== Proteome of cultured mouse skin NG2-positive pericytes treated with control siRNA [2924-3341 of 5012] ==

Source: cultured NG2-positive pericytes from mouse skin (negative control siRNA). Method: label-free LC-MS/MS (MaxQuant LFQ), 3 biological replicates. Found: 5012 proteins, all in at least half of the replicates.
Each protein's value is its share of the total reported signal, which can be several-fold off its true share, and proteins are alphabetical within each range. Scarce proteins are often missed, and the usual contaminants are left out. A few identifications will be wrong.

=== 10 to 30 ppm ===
gene	accession
Abcd1	P48410
Abcg2	Q7TMS5
Abhd4	Q8VD66
Acsl5	Q8JZR0
Acyp2	P56375
Adam10	O35598
Adissp	Q9D1K7
Akap1	O08715
Akap13	E9Q394
Akt1s1	Q9D1F4
Alg11	Q3TZM9
Amacr	O09174
Anapc5	Q8BTZ4
Anapc7	Q9WVM3
Ankle2	Q6P1H6
Anln	Q8K298
Aoc3	O70423
Ap1s1	P61967
Apbb2	Q9DBR4
Aqp1	Q02013
Armc10	Q9D0L7
Arpc1a	Q9R0Q6
Ascc2	Q91WR3
Aspscr1	Q8VBT9
Asrgl1	Q8C0M9
Atg5	Q99J83
Atl2	Q6PA06
Atp6ap1	Q9R1Q9
Atp6v0a2	P15920
Atp7a	Q64430
Atrx	Q61687
Atxn7l3b	Q3UD01
Baiap2	Q8BKX1
Bak1	O08734
Bcap29	Q61334
Bcl2l1	Q64373
Bet1	O35623
Bet1l	O35153
Bysl	O54825
Bzw2	Q91VK1
Cab39l	Q9DB16
Cacna2d1	O08532
Cbfb	Q08024
Cblb	Q3TTA7
Cbx1	P83917
Ccdc134	Q8C7V8
Ccdc50	Q810U5
Ccdc90b	Q8C3X2
Ccnd1	P25322
Ccny	Q8BGU5
Cdc123	Q8CII2
Cdc26	Q99JP4
Cdc34	Q8CFI2
Cdk11b	P24788
Cdk2	P97377
Cdk5rap3	Q99LM2
Cdk6	Q64261
Cercam	A3KGW5
Cers6	Q8C172
Cfap36	Q8C6E0
Chchd2	Q9D1L0
Chm	Q9QXG2
Chmp2a	Q9DB34
Chmp6	P0C0A3
Chst14	Q80V53
Chtop	Q9CY57
Ciao1	Q99KN2
Cisd3	B1AR13
Clpp	O88696
Cmah	Q61419
Cnbp	P53996
Cnot3	Q8K0V4
Cnp	P16330
Cog8	Q9JJA2
Commd1	Q8K4M5
Commd10	Q8JZY2
Commd9	Q8K2Q0
Cpsf1	Q9EPU4
Cpt1c	Q8BGD5
Crispld2	Q8BZQ2
Cryzl2	Q3UNZ8
Cstf3	Q99LI7
Ctbs	Q8R242
Cth	Q8VCN5
Ctnnbl1	Q9CWL8
Cul7	Q8VE73
Daam2	Q80U19
Dap3	Q9ER88
Dcaf8	Q8N7N5
Dcp1a	Q91YD3
Dctn5	Q9QZB9
Ddx27	Q921N6
Dennd2a	Q8C4S8
Derl1	Q99J56
Dhx30	Q99PU8
Dlg3	P70175
Dmxl1	Q6PNC0
Dnaaf5	B9EJR8
Dnajc11	Q5U458
Dnajc8	Q6NZB0
Dnm1	P39053
Dock5	B2RY04
Dpp8	Q80YA7
Dysf	Q9ESD7
Ebp	P70245
Ech1	O35459
Edc3	Q8K2D3
Edf1	Q9JMG1
Eef1a2	P62631
Eefsec	Q9JHW4
Efr3a	Q8BG67
Elovl1	Q9JLJ5
Elp3	Q9CZX0
Eng	Q63961
Epb41l1	Q9Z2H5
Epm2aip1	Q8VEH5
Erbin	Q80TH2
Erlin1	Q91X78
Exosc3	Q7TQK4
Exosc7	Q9D0M0
Extl2	Q9ES89
Fam3c	Q91VU0
Fbxo4	Q8CHQ0
Fbxo6	Q9QZN4
Fgf2	P15655
Fmnl2	A2APV2
Fn3krp	Q8K274
Fntb	Q8K2I1
Fut11	Q8BHC9
Gabpa	Q00422
Gale	Q8R059
Galnt17	Q7TT15
Gbp5	Q8CFB4
Gcdh	Q60759
Gemin5	Q8BX17
Get4	Q9D1H7
Ggcx	Q9QYC7
Ggt5	Q9Z2A9
Gipc1	Q9Z0G0
Gja1	P23242
Glmn	Q8BZM1
Glyr1	Q922P9
Gnl3	Q8CI11
Gsk3a	Q2NL51
Gstk1	Q9DCM2
Gtf2f1	Q3THK3
H2-T23	P06339
Hck	P08103
Hdac2	P70288
Hdgfl2	Q3UMU9
Hras	Q61411
Hsbp1	Q9CQZ1
Hsd11b1	P50172
Hspa12a	Q8K0U4
Hspa13	Q8BM72
Hspb6	Q5EBG6
Ifitm2	Q99J93
Ift22	Q9DAI2
Igsf8	Q8R366
Ikbkg	O88522
Ipo8	Q7TMY7
Irf3	P70671
Itfg1	Q99KW9
Itga2	Q62469
Itprip	Q3TNL8
Jmjd6	Q9ERI5
Jpt1	P97825
Kctd10	Q922M3
Kiaa2013	Q91X21
Kif1c	O35071
Kif3a	P28741
Kras	P32883
Lama4	P97927
Larp4	Q8BWW4
Larp4b	Q6A0A2
Lemd2	Q6DVA0
Limd1	Q9QXD8
Loxl1	P97873
Lpcat3	Q91V01
Lrrc40	Q9CRC8
Lrrfip2	Q91WK0
Lrrn4cl	Q3TYX2
Lsm1	Q8VC85
Lsm4	Q9QXA5
Maged1	Q9QYH6
Man1b1	A2AJ15
Marchf5	Q3KNM2
Mcub	Q810S1
Mettl13	Q91YR5
Mfn2	Q80U63
Mgmt	P26187
Mgp	P19788
Micall1	Q8BGT6
Micall2	Q3TN34
Micu1	Q8VCX5
Mindy3	Q9CV28
Mmgt1	Q8K273
Mocs3	A2BDX3
Mpc2	Q9D023
Mphosph10	Q810V0
Mre11	Q61216
Mrpl15	Q9CPR5
Mrpl23	O35972
Mrpl37	Q921S7
Mrpl4	Q9DCU6
Mrpl44	Q9CY73
Mrps22	Q9CXW2
Mrps23	Q8VE22
Mrps9	Q9D7N3
Mrrf	Q9D6S7
Mtfr1l	Q9CWE0
Mtm1	Q9Z2C5
Mtmr10	Q7TPM9
Mtmr2	Q9Z2D1
Mtmr9	Q9Z2D0
Mtr	A6H5Y3
Mtx1	P47802
Mtx2	O88441
Mustn1	Q99JI1
Mxra7	Q9CZH7
Nab2	Q61127
Ncdn	Q9Z0E0
Ncs1	Q8BNY6
Ndc1	Q8VCB1
Ndrg3	Q9QYF9
Ndufaf1	Q9CWX2
Ndufb1	P0DN34
Ndufs4	Q9CXZ1
Nf1	Q04690
Nhlrc3	Q8CCH2
Nhp2	Q9CRB2
Nkrf	Q8BY02
Nmral1	Q8K2T1
Nob1	Q8BW10
Noc3l	Q8VI84
Nol6	Q8R5K4
Nol9	Q3TZX8
Nradd	Q8CJ26
Nt5dc3	Q3UHB1
Nudt16	Q6P3D0
Nudt19	P11930
Nudt9	Q8BVU5
Nup88	Q8CEC0
Oasl2	Q9Z2F2
Ogfod1	Q3U0K8
Osbpl8	B9EJ86
Osgep	Q8BWU5
Otud4	B2RRE7
Otud7b	B2RUR8
Oxsm	Q9D404
P4ha3	Q6W3F0
Pacs1	Q8K212
Pals1	Q9JLB2
Pank4	Q80YV4
Pard3	Q99NH2
Parp4	E9PYK3
Pcnp	Q6P8I4
Pcyox1l	Q8C7K6
Pdgfra	P26618
Pdhx	Q8BKZ9
Pgs1	Q8BHF7
Phpt1	Q9DAK9
Phyhd1	Q9DB26
Pir	Q9D711
Plcg1	Q62077
Pnkp	Q9JLV6
Polr2a	P08775
Polr2e	Q80UW8
Ppl	Q9R269
Ppp1r12c	Q3UMT1
Ppp4r2	Q0VGB7
Ppt2	O35448
Praf2	Q9JIG8
Prc1	Q99K43
Prelp	Q9JK53
Prepl	Q8C167
Prkab2	Q6PAM0
Prkca	P20444
Prkd2	Q8BZ03
Prnp	P04925
Prpf3	Q922U1
Prrc2b	Q7TPM1
Psmg3	Q9CZH3
Psmg4	P0C7N9
Pstpip1	P97814
Ptcd3	Q14C51
Ptk2b	Q9QVP9
Ptp4a2	O70274
Ptpra	P18052
Ptprk	P35822
Ptprz1	B9EKR1
Ptrh1	Q8BW00
Pus1	Q9WU56
Pycr3	Q9DCC4
Qki	Q9QYS9
Qrsl1	Q9CZN8
Rabep1	O35551
Rabep2	Q91WG2
Rad50	P70388
Ranbp9	P69566
Rap2a	Q80ZJ1
Raver1	Q9CW46
Rbm15	Q0VBL3
Rbm19	Q8R3C6
Rbm22	Q8BHS3
Rftn1	Q6A0D4
Rhot1	Q8BG51
Rint1	Q8BZ36
Rnf114	Q9ET26
Rnf181	Q9CY62
Rnf214	Q8BFU3
Rnf31	Q924T7
Rpa2	Q62193
Rpa3	Q9CQ71
Rpap3	Q9D706
Rrp9	Q91WM3
Rrs1	Q9CYH6
Saal1	Q9D2C2
Sap18	O55128
Scrn3	Q3TMH2
Sdsl	Q8R238
Selenbp2/Selenbp1	Q63836
Serping1	P97290
Setd7	Q8VHL1
Sfrp1	Q8C4U3
Sh3pxd2a	O89032
Shoc2	O88520
Sik3	Q6P4S6
Sipa1l1	Q8C0T5
Slc25a13	Q9QXX4
Slc25a17	O70579
Slc29a1	Q9JIM1
Slc4a7	Q8BTY2
Slco2a1	Q9EPT5
Slfn5	Q8CBA2
Smarce1	O54941
Smg1	Q8BKX6
Smpd2	O70572
Smyd2	Q8R5A0
Snf8	Q9CZ28
Snrpb2	Q9CQI7
Son	Q9QX47
Spg21	Q9CQC8
Sphk2	Q9JIA7
Spp1	P10923
Spta1	P08032
Srp9	P49962
Srsf9	Q9D0B0
Stag2	O35638
Stambpl1	Q76N33
Stat5b/Stat5a	P42232
Stim2	P83093
Stk25	Q9Z2W1
Stx2	Q00262
Stx6	Q9JKK1
Syk	P48025
Syne2	Q6ZWQ0
Tatdn1	Q6P8M1
Tbc1d10b	Q8BHL3
Tbc1d2b	Q3U0J8
Tcof1	O08784
Tdrd7	Q8K1H1
Tep1	P97499
Tex10	Q3URQ0
Tfip11	Q9ERA6
Tgfb1	P04202
Thbd	P15306
Thumpd1	Q99J36
Timm10	P62073
Tmem120a	Q8C1E7
Tmem176b	Q9R1Q6
Tmem256	Q5F285
Tor1a	Q9ER39
Tprg1l	Q9DBS2
Trappc13	Q3TIR1
Trappc2	Q9CQP2
Trappc4	Q9ES56
Trappc6b	Q9D289
Trim21	Q62191
Trim23	Q8BGX0
Trim32	Q8CH72
Trip4	Q9QXN3
Trip6	Q9Z1Y4
Trmt112	Q9DCG9
Trmt5	Q9D0C4
Tst	P52196
Tubgcp4	Q9D4F8
Tut7	Q5BLK4
Tyms	P07607
Tyw5	A2RSX7
Uaca	Q8CGB3
Ube2f	Q9CY34
Ube2r2	Q6ZWZ2
Ubfd1	Q78JW9
Ubxn6	Q99PL6
Uck2	Q99PM9
Unc119b	Q8C4B4
Upf2	A2AT37
Use1	Q9CQ56
Usp25	P57080
Usp39	Q3TIX9
Utp15	Q8C7V3
Utp4	Q8R2N2
Vamp7	P70280
Vps18	Q8R307
Vps33a	Q9D2N9
Vps39	Q8R5L3
Vps50	Q8CI71
Vps53	Q8CCB4
Wasl	Q91YD9
Wdr13	Q91V09
Wdr18	Q4VBE8
Wdr6	Q99ME2
Xpo4	Q9ESJ0
Yif1a	Q91XB7
Znf598	Q80YR4
Zng1	Q8VEH6
Znhit6	Q3UFB2